# Endoplasmic reticulum transmembrane protein (Os05g0272900) in Oryza sativa

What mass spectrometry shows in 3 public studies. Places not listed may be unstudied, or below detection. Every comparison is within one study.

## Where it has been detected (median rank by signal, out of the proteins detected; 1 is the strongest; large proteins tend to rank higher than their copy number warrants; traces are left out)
  seed; rank 1600 of 6000 (1 study)
  leaf; rank 3300 of 7700 (2 studies, 3100 to 3600)
  shoot (Oryza sativa with Rhizoctonia solani); rank 2700 of 4300 (1 study)
  shoot; rank 3000 of 4300 (1 study)

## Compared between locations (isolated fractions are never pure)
  seed vs leaf, in Oryza sativa: 2.8× higher (n=3)